Title: At1g12200 Flavin-containing monooxygenase FMO GS-OX-like 2, Arabidopsis thaliana

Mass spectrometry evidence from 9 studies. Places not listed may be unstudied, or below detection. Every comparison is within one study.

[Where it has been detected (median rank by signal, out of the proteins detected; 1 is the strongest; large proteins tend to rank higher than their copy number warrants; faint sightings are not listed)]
root [no. 2200 of 5700 (2 studies, 1100 to 3200)]
seedling [no. 2800 of 6000 (2 studies, 2600 to 3000)]

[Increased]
12-day-old Arabidopsis thaliana seedlings; snap33-1 mutant vs wild type: 2.4-fold (n=3)
Arabidopsis thaliana Col-0 plants; nitrogen starvation vs control with nitrogen: 1.8-fold (n=4)
Arabidopsis thaliana plants; nitrogen starvation vs control with nitrogen, in atg5 knockout: 3.4-fold (n=4)
Arabidopsis thaliana plants; nitrogen starvation vs control with nitrogen, in atg7 knockout: 1.8-fold (n=4)

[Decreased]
roots of 11-day-old Arabidopsis thaliana seedlings; 10 mM KNO3 vs 1 mM KNO3, in Col-0 wild type: 4.5-fold (n=4)
roots of 11-day-old Arabidopsis thaliana seedlings; 10 mM KNO3 vs 1 mM KNO3, in anac mutant: 3.5-fold (n=3)
Arabidopsis thaliana plants; carbon starvation vs control with carbon, in atg5 knockout: 2.2-fold (n=4)

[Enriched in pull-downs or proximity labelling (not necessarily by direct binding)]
streptavidin pull-downs from 5-day-old Arabidopsis thaliana seedlings; FAMA-TurboID-Venus vs nuclear TurboID-YFP-NLS, both with 50 µM biotin for 3 h: quantified only in FAMA-TbID 3 h (n=3)
transgenic Arabidopsis thaliana seedlings expressing TurboID fusions, grown 16 days on 14N or 15N medium; BIN2-YFP-TurboID vs YFP-YFP-TurboID proximity labeling: 9.3-fold (n=2)